# Bos taurus PAFAH1B1, Platelet-activating factor acetylhydrolase IB subunit beta

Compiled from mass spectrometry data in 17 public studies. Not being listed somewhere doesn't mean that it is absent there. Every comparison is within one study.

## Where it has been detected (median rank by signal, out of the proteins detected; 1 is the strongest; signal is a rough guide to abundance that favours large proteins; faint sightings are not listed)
submandibular gland — no. 370 of 3100 (1 study)
rumen epithelium — no. 450 of 3000 (1 study)
anterior pituitary — no. 580 of 3800 (1 study)
arcuate nucleus — no. 690 of 4300 (1 study)
cerebral cortex — no. 440 of 1200 (1 study)
vitreous humor — no. 430 of 1200 (1 study)
MDBK cells — no. 720 of 3100 (1 study)
MDBK cells (Bos taurus with Caprine alphaherpesvirus 1) — no. 730 of 3100 (1 study)
blastocyst — no. 730 of 2300 (1 study)
granulosa cells — no. 970 of 4100 (1 study)
myoblasts — no. 1100 of 4800 (1 study)
kidney — no. 1200 of 5200 (1 study)
oocytes — no. 520 of 840 (1 study)
milk somatic cells — no. 780 of 1500 (1 study)
testis — no. 1500 of 4400 (1 study)

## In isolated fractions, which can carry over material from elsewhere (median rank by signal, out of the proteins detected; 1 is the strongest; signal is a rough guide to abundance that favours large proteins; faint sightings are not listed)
uterine fluid, extracellular vesicles — no. 230 of 1200 (1 study)
lens cortex, soluble fraction — no. 210 of 710 (1 study)
ovarian cortex, decellularized extracellular matrix — no. 460 of 1900 (1 study)
oviduct, decellularized extracellular matrix — no. 730 of 2500 (1 study)

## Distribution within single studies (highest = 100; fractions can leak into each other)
ovarian cortex decellularized extracellular matrix 100, ovarian medulla decellularized extracellular matrix 71, oviduct decellularized extracellular matrix 54, endometrium decellularized extracellular matrix 37